Title: OAS2 2-5-oligoadenylate synthetase 2, Canis lupus

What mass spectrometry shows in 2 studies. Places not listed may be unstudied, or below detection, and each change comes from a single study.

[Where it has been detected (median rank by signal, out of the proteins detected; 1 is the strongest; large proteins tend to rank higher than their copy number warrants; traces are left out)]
• endothelial colony-forming cells — #2000 of 7200 (1 study)

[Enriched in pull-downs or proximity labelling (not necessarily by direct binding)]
• claudin 10b pull-down vs GFP alone, in anti-GFP pull-downs from MDCK-C7 cells expressing tagged human claudins or GFP: 6.5x (n=4)
• claudin 12 pull-down vs GFP alone, in anti-GFP pull-downs from MDCK-C7 cells expressing tagged human claudins or GFP: quantified only in Claudin 12 (n=4)
• claudin 15 pull-down vs GFP alone, in anti-GFP pull-downs from MDCK-C7 cells expressing tagged human claudins or GFP: 5.7x (n=4)
• claudin 16 pull-down vs GFP alone, in anti-GFP pull-downs from MDCK-C7 cells expressing tagged human claudins or GFP: 2.3x (n=3)
• claudin 5 pull-down vs GFP alone, in anti-GFP pull-downs from MDCK-C7 cells expressing tagged human claudins or GFP: quantified only in Claudin 5 (n=4)